# LOC100282109 Stem 28 kDa glycoprotein in Zea mays [B6T3P0]

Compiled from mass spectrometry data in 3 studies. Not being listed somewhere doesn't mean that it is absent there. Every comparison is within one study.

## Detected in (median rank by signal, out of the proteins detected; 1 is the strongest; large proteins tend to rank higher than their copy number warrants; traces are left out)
* leaf (Zea mays with Bipolaris maydis) — no. 150 of 680 (1 study)
* leaf — no. 280 of 1700 (1 study)

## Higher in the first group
* drought (10 days) vs well-watered, in inbred B73 [RuBisCO-depleted leaf extracts of maize inbred B73]: 2.1× (n=3)